SCFD1 (Sec1 family domain-containing protein 1) in Homo sapiens (entries 1 to 261 of 1045)

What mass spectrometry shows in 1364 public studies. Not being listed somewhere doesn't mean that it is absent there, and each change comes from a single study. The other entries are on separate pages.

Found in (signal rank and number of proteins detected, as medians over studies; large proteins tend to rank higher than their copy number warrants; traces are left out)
NCI-H929 cells | no. 320 of 8500 (1 study)
MDA-MB-231-LM2 cells | no. 280 of 5600 (1 study)
cultured breast cell line | no. 310 of 6900 (1 study)
Huh7 cells (Homo sapiens with SARS coronavirus) | no. 370 of 6500 (1 study)
bone marrow stromal stem cells | no. 280 of 3700 (1 study)
TT cells | no. 440 of 8100 (1 study)
HFFF-TERT fibroblasts (Homo sapiens with Human betaherpesvirus 5) | no. 420 of 7000 (2 studies, 390 to 450)
SW1990 cells | no. 460 of 7000 (1 study)
SU.86.86 cells | no. 500 of 7900 (1 study)
COR-L24 cells | no. 540 of 8500 (1 study)
Huh7 cells (Homo sapiens with MERS coronavirus) | no. 490 of 6900 (1 study)
HLE-B3 cells | no. 410 of 4600 (1 study)
organotypic epidermis | no. 500 of 6700 (1 study)
Huh7 cells | no. 520 of 6500 (14 studies, middle half 240 to 670)
BT-474 cells | no. 500 of 5800 (4 studies, 130 to 980)
HepAD38 cells | no. 450 of 4400 (1 study)
SCC13 cells | no. 460 of 4400 (1 study)
germinal vesicle oocytes | no. 550 of 6000 (1 study)
LM2 cells | no. 620 of 7400 (1 study)
retinal pigment epithelium | no. 620 of 7100 (1 study)
JJN-3 cells | no. 680 of 8400 (1 study)
2-cell embryo | no. 580 of 6100 (1 study)
intestine | no. 390 of 2600 (1 study)
DU145 cells | no. 610 of 6200 (2 studies, 510 to 710)
N/TERT-1 keratinocytes | no. 640 of 6900 (1 study)
NCI-H1568 cells | no. 660 of 7200 (1 study)
fibroblasts (Homo sapiens with Murine respirovirus) | no. 670 of 7300 (1 study)
proximal tubular epithelial cells | no. 630 of 6400 (1 study)
MCF7-TR cells | no. 440 of 3100 (1 study)
HFFF-TERT fibroblasts | no. 660 of 6900 (2 studies, 620 to 700)
Panc 10.05 cells | no. 590 of 5500 (1 study)
THP-1 macrophages (Homo sapiens with Vaccinia virus) | no. 680 of 7200 (1 study)
fibroblasts (Homo sapiens with human cytomegalovirus) | no. 660 of 6600 (1 study)
PSN1 cells | no. 780 of 8900 (1 study)
BxPC-3 cells | no. 480 of 3300 (3 studies, 470 to 1300)
Huh-7 Lunet cells | no. 430 of 2700 (1 study)
H441 cells | no. 730 of 7600 (3 studies, 620 to 1000)
OCI-Ly1 cells | no. 750 of 7900 (1 study)
HFFF-TERT fibroblasts (Homo sapiens with Vaccinia virus) | no. 710 of 6900 (2 studies, 660 to 750)
oocytes | no. 380 of 1900 (1 study)
Huh7 cells (Homo sapiens with Severe acute respiratory syndrome coronavirus 2) | no. 670 of 5900 (2 studies, 640 to 700)
TIG-3 cells | no. 730 of 6700 (1 study)
KYSE-270 cells | no. 810 of 8300 (1 study)
urothelial tumor cells | no. 550 of 3700 (1 study)
bronchoalveolar lavage fluid | no. 610 of 4600 (1 study)
placenta barrier model | no. 760 of 7000 (1 study)
gingival fibroblasts (Homo sapiens with Human alphaherpesvirus 1) | no. 650 of 5200 (1 study)
peripheral blood mononuclear cells | no. 720 of 6100 (4 studies, 640 to 1700)
cholangiocytes | no. 820 of 7500 (1 study)
OV231 cells | no. 820 of 7200 (1 study)
iPSC-derived retinal pigment epithelium | no. 850 of 7600 (1 study)
cancer cell lines | no. 820 of 6900 (2 studies, 780 to 860)
iPSC-derived neuronal cells | no. 880 of 7600 (1 study)
BJ fibroblasts | no. 510 of 2500 (1 study)
blood | no. 470 of 2200 (2 studies, 420 to 530)
SK-BR-3 cells | no. 760 of 5600 (3 studies, 360 to 1200)
Hs 578T cells | no. 770 of 5600 (2 studies, 760 to 780)
prostate cancer cells | no. 860 of 7100 (3 studies, 580 to 2100)
lung adenocarcinoma cells | no. 870 of 7100 (2 studies, 820 to 910)
LGG275 astrocytoma cells | no. 750 of 5300 (1 study)
WaGa cells (Homo sapiens with Merkel cell polyomavirus) | no. 670 of 4200 (1 study)
endothelial cells | no. 690 of 4300 (1 study)
bone marrow reticulocytes | no. 440 of 1700 (1 study)
1321N1 cells | no. 1100 of 11000 (1 study)
pancreas | no. 630 of 3600 (6 studies, 490 to 1700)
H4 cells | no. 760 of 5100 (1 study)
HepG2 cells | no. 810 of 5800 (21 studies, middle half 650 to 960)
bladder cancer cell lines | no. 740 of 4900 (1 study)
blastocyst | no. 810 of 5800 (1 study)
osteoblasts | no. 910 of 7100 (1 study)
Huh7 cells (Homo sapiens with Dengue virus) | no. 460 of 1800 (1 study)
RH36 cells | no. 710 of 4300 (1 study)
glioma stem cells | no. 910 of 7000 (3 studies, 890 to 1400)
MRC-5 cells (Homo sapiens with Simian adenovirus Y25 with Severe acute respiratory syndrome coronavirus 2) | no. 840 of 5900 (1 study)
SaOS-2 cells | no. 910 of 7000 (1 study)
adipocytes | no. 600 of 3000 (1 study)
giant cell tumor of bone cells | no. 920 of 7000 (1 study)
hepatic stellate cells | no. 890 of 6400 (1 study)
SCaBER cells | no. 810 of 5400 (1 study)
1BR3-hTERT cells | no. 950 of 7400 (1 study)
kidney tubular epithelial cells | no. 1100 of 9200 (1 study)
Huh7 cells (Homo sapiens with Zika virus) | no. 470 of 1800 (1 study)
pleura | no. 840 of 5500 (1 study)
nasal mucosa | no. 710 of 4000 (1 study)
mesangial cells | no. 930 of 6800 (1 study)
C-28/I2 cells | no. 700 of 3800 (1 study)
1411H cells | no. 520 of 2100 (1 study)
gastric tumor tissue | no. 440 of 1500 (1 study)
urothelial tumoroids | no. 700 of 3800 (1 study)
VM-Cub-1 cells | no. 560 of 2400 (1 study)
meibomian gland carcinoma cells | no. 700 of 3800 (1 study)
kidney tubulointerstitium | no. 950 of 6800 (1 study)
prostate cancer organoids | no. 970 of 7100 (1 study)
stem cell-derived cerebral organoids | no. 860 of 5600 (1 study)
HFFF2 cells | no. 950 of 6700 (1 study)
SNU-423 cells | no. 950 of 6600 (1 study)
skeletal muscle myotubes | no. 690 of 3400 (2 studies, 360 to 1000)
dental pulp stem cells | no. 780 of 4400 (1 study)
SW48 cells | no. 680 of 3400 (1 study)
bone marrow plasma cells | no. 830 of 4900 (2 studies, 620 to 1000)
intervertebral disc | no. 440 of 1400 (1 study)
Hep3B2.1-7 cells | no. 970 of 6600 (1 study)
Huh7 cells (Homo sapiens with Poliovirus) | no. 510 of 1800 (1 study)
SUIT-2.028 cells | no. 510 of 1700 (1 study)
skin organoid epidermis | no. 1000 of 7100 (1 study)
A549 cells (Homo sapiens with Human adenovirus C serotype 5) | no. 910 of 5600 (1 study)
neural stem cells | no. 1100 of 8400 (2 studies, 660 to 1600)
A549-hACE2 cells | no. 1000 of 6700 (1 study)
LS180 cells | no. 1300 of 11000 (1 study)
exocrine pancreas | no. 930 of 5800 (2 studies, 580 to 1300)
pericytes | no. 980 of 6500 (1 study)
NB1 cells | no. 1100 of 8300 (2 studies, 860 to 1400)
iPSC-derived astrocytes | no. 1000 of 6800 (4 studies, 700 to 1800)
ERα-CALUX cells | no. 840 of 4700 (1 study)
gastric cancer cell lines | no. 1100 of 7500 (1 study)
synovial fibroblasts | no. 950 of 6000 (1 study)
cultured cancer cells | no. 1100 of 8300 (1 study)
low-grade serous ovarian cancer cells | no. 720 of 3400 (1 study)
TEX cells | no. 1000 of 6800 (1 study)
LNCaP AI cells | no. 1000 of 6700 (1 study)
A549-hACE2 cells (Homo sapiens with Severe acute respiratory syndrome coronavirus 2) | no. 1000 of 6700 (1 study)
intestinal epithelial cell monolayers | no. 920 of 5500 (1 study)
synovial membrane | no. 1000 of 7000 (1 study)
RC-K8 cells | no. 1100 of 7800 (1 study)
DAOY cells | no. 970 of 5900 (2 studies, 900 to 1000)
Flp-In T-REx 293 cells | no. 1100 of 8300 (1 study)
liver sinusoidal endothelial cells | no. 1000 of 6800 (1 study)
pancreatic cancer cell lines | no. 750 of 3500 (1 study)
imBMEP-A cells | no. 750 of 3500 (1 study)
HBLAK cells | no. 620 of 2400 (1 study)
osteosarcoma cells | no. 1100 of 7100 (1 study)
HEK293T cells (Homo sapiens with Severe acute respiratory syndrome coronavirus 2) | no. 930 of 5200 (1 study)
H1299 cells | no. 1100 of 7300 (3 studies, 1100 to 2300)
reticulocytes | no. 440 of 1200 (1 study)
articular chondrocytes | no. 1100 of 7200 (1 study)
OVCAR-8 cells | no. 1000 of 6000 (3 studies, 540 to 1500)
GSC456 glioblastoma stem cells | no. 1100 of 7000 (1 study)
trophectoderm stem cells | no. 710 of 3000 (1 study)
fibroblasts (Homo sapiens with Human betaherpesvirus 5) | no. 1100 of 6900 (1 study)
pancreatic duct-like organoids | no. 940 of 5200 (2 studies, 870 to 1000)
valve interstitial cells | no. 1100 of 7600 (1 study)
Patu-T cells | no. 680 of 2800 (1 study)
Ewing sarcoma cells | no. 1100 of 7300 (1 study)
SCC-25 cells | no. 750 of 3300 (1 study)
metastatic tumor | no. 600 of 2100 (1 study)
red blood cells | no. 370 of 800 (4 studies, 280 to 500)
peripheral blood leukocytes | no. 840 of 4100 (1 study)
dermal fibroblasts | no. 970 of 5300 (10 studies, middle half 780 to 1500)
BJ-5ta cells | no. 1100 of 6400 (1 study)
induced pluripotent stem cells | no. 1100 of 7000 (20 studies, middle half 960 to 1300)
CHME3 cells | no. 820 of 3800 (1 study)
embryoid bodies | no. 1100 of 7200 (1 study)
KM12SM cells | no. 1100 of 6700 (1 study)
internal thoracic artery endothelial cells | no. 730 of 3000 (1 study)
iPSC-derived neural cells | no. 1200 of 8300 (1 study)
iPSC-derived astrocytes (Homo sapiens with JC polyomavirus) | no. 1200 of 7600 (1 study)
T47D cells | no. 870 of 4300 (8 studies, middle half 810 to 970)
astrocytes (Homo sapiens with Severe acute respiratory syndrome coronavirus 2) | no. 1000 of 5600 (1 study)
blood platelets | no. 760 of 3200 (3 studies, 680 to 1000)
astrocytes (Homo sapiens with Human immunodeficiency virus 1 with Severe acute respiratory syndrome coronavirus 2) | no. 1000 of 5600 (1 study)
HaCaT cells (Homo sapiens with Human alphaherpesvirus 1) | no. 1000 of 5800 (1 study)
Huh1 cells | no. 1000 of 5900 (2 studies, 910 to 1200)
adipose-derived stem cells | no. 750 of 3100 (1 study)
iris | no. 710 of 2800 (1 study)
cartilage chondrocytes | no. 750 of 3100 (1 study)
KM12 cells | no. 1000 of 5500 (2 studies, 600 to 1400)
HMC3 cells | no. 1200 of 8100 (2 studies, 940 to 1500)
HFFF-TERT fibroblasts (Homo sapiens with human cytomegalovirus) | no. 1000 of 5800 (1 study)
prostate tumor orthograft (Homo sapiens with Mus musculus) | no. 740 of 3000 (1 study)
myospheres | no. 680 of 2500 (1 study)
A549-ACE2 cells | no. 1000 of 5700 (3 studies, 1000 to 1200)
dermal microvascular endothelial cells | no. 1100 of 6700 (2 studies, 770 to 1500)
LS1034 cells | no. 1200 of 7900 (1 study)
lung microvascular endothelial cells | no. 940 of 4600 (1 study)
iPSC-derived endothelial cells | no. 1100 of 6700 (1 study)
cortical organoids | no. 970 of 4900 (4 studies, 770 to 1200)
testis | no. 870 of 3900 (2 studies, 340 to 1400)
olfactory neuroepithelial cells | no. 760 of 2900 (1 study)
pancreatic neuroendocrine neoplasm | no. 1200 of 7000 (1 study)
embryonic stem cells | no. 1200 of 7100 (6 studies, 740 to 2000)
lymphoblastoid cells | no. 840 of 3600 (2 studies, 660 to 1000)
T24 cells | no. 1100 of 5700 (3 studies, 980 to 1400)
fibroblasts | no. 1100 of 5700 (6 studies, 600 to 2400)
cervical squamous cell carcinoma cells | no. 1100 of 6300 (1 study)
UM-UC-3 cells | no. 900 of 4100 (2 studies, 740 to 1100)
mesenchymal stem cells | no. 980 of 4800 (4 studies, 610 to 1300)
thyroid gland | no. 890 of 4000 (3 studies, 460 to 1300)
MelJuSo cells | no. 1000 of 5000 (2 studies, 520 to 1500)
U-87 MG cells | no. 1200 of 7400 (3 studies, 1000 to 1600)
HFF-1 cells (Homo sapiens with Human betaherpesvirus 5) | no. 1000 of 5100 (1 study)
RT-112 cells | no. 720 of 2600 (1 study)
HPAF-II cells | no. 740 of 2700 (3 studies, 720 to 1100)
MCF7 and T47D cells | no. 1200 of 7400 (1 study)
HPAC cells | no. 910 of 4100 (2 studies, 430 to 1400)
A549 cells (Homo sapiens with Simian adenovirus Y25 with Severe acute respiratory syndrome coronavirus 2) | no. 1100 of 6400 (1 study)
acute myeloid leukemia cells | no. 940 of 4300 (1 study)
bone marrow mesenchymal stromal cells | no. 1000 of 4800 (2 studies, 780 to 1200)
appendix | no. 640 of 2000 (1 study)
BT-20 cells | no. 1100 of 6000 (2 studies, 650 to 1600)
VCaP cells | no. 1100 of 6300 (2 studies, 1000 to 1200)
U2OS cells | no. 1000 of 5000 (19 studies, middle half 770 to 1600)
HFFF2 cells (Homo sapiens with Human betaherpesvirus 5) | no. 1200 of 6800 (1 study)
GP2d cells | no. 1100 of 6200 (1 study)
SW1463 cells | no. 1300 of 8600 (1 study)
A549-ACE2 cells (Homo sapiens with Severe acute respiratory syndrome-related coronavirus) | no. 1100 of 5700 (1 study)
MRC-5 cells | no. 1000 of 4700 (2 studies, 820 to 1200)
CD4+CCR6+ T cells | no. 1000 of 5000 (1 study)
glioblastoma stem cells | no. 790 of 2900 (2 studies, 500 to 1100)
peripheral blood leukemia cells | no. 1100 of 5600 (3 studies, 1100 to 1300)
hepatic progenitor cells | no. 850 of 3400 (1 study)
SKOV3-IP1 cells | no. 1200 of 6300 (1 study)
HSMM-C3 cells | no. 940 of 4100 (1 study)
A1847 cells | no. 970 of 4400 (1 study)
D283 Med cells | no. 1400 of 9600 (1 study)
luminal progenitor cells | no. 1100 of 5800 (1 study)
T2 cells | no. 1000 of 4700 (1 study)
SNU-C5 cells (Homo sapiens with Escherichia coli) | no. 1400 of 9100 (1 study)
nasal epithelium ALI culture (Homo sapiens with Severe acute respiratory syndrome coronavirus 2) | no. 970 of 4300 (1 study)
A549-ACE2 cells (Homo sapiens with Severe acute respiratory syndrome coronavirus 2) | no. 1100 of 5700 (3 studies, 1000 to 1200)
PEO1 cells | no. 1200 of 6300 (1 study)
nasal epithelium ALI culture | no. 970 of 4300 (1 study)
NCM460 cells | no. 550 of 1300 (1 study)
rectal cancer | no. 940 of 4000 (1 study)
urothelial cells | no. 1300 of 7500 (1 study)
urothelial cells (Homo sapiens with BK polyomavirus) | no. 1300 of 7500 (1 study)
hTERT-BJ-5ta fibroblasts | no. 720 of 2300 (1 study)
prefrontal cortex | no. 1400 of 8500 (1 study)
naive pluripotent stem cells | no. 980 of 4300 (1 study)
gastric tumor tissue immune cells | no. 610 of 1600 (1 study)
granulosa cells | no. 960 of 4000 (4 studies, 580 to 1300)
trophectoderm-like cells | no. 1400 of 8600 (1 study)
enteroids | no. 1200 of 6300 (1 study)
differentiated neural progenitor cells | no. 1200 of 5900 (1 study)
OV81.2 cells | no. 1300 of 7200 (1 study)
PeTa cells | no. 930 of 3700 (1 study)
EGI-1 cells | no. 1200 of 5800 (1 study)
induced hepatocytes | no. 1200 of 5900 (1 study)
cerebral organoids | no. 1200 of 5700 (8 studies, middle half 1100 to 1600)
HK-2 cells (Homo sapiens with Severe acute respiratory syndrome coronavirus 2) | no. 1000 of 4300 (1 study)
Tig120 fibroblasts | no. 910 of 3500 (1 study)
LM3 cells | no. 1100 of 5300 (1 study)
substantia nigra | no. 1100 of 5000 (2 studies, 140 to 2100)
Calu-3 cells (Homo sapiens with Severe acute respiratory syndrome coronavirus 2) | no. 1300 of 7400 (4 studies, 1100 to 2000)
bone marrow mesenchymal stem cells | no. 980 of 4000 (3 studies, 660 to 1000)
451Lu cells | no. 980 of 4000 (1 study)
pancreatic islets | no. 1100 of 4700 (3 studies, 980 to 1600)
bile duct | no. 1100 of 4600 (1 study)
iPS cells | no. 910 of 3400 (5 studies, 710 to 1500)
skeletal muscle fibers | no. 840 of 2800 (2 studies, 770 to 910)
Caco-2 cells | no. 1100 of 4900 (6 studies, 840 to 1200)
lentoid bodies | no. 1500 of 8700 (1 study)
bronchial epithelial cells (Homo sapiens with Severe acute respiratory syndrome-related coronavirus) | no. 1200 of 5400 (1 study)
intestinal organoid monolayers (Homo sapiens with microbial community) | no. 1300 of 6300 (1 study)
dermal lymphatic endothelial cells | no. 1100 of 4600 (1 study)
VL-17A cells | no. 1200 of 6100 (1 study)
coronary artery smooth muscle cells | no. 990 of 3800 (1 study)
RD cells | no. 1400 of 7700 (2 studies, 1300 to 1500)
bronchial epithelial cells (Homo sapiens with Severe acute respiratory syndrome coronavirus 2) | no. 1200 of 5400 (1 study)
SW1710 cells | no. 810 of 2500 (1 study)
adrenal medulla | no. 790 of 2400 (1 study)
CuFi-5 cells | no. 970 of 3700 (1 study)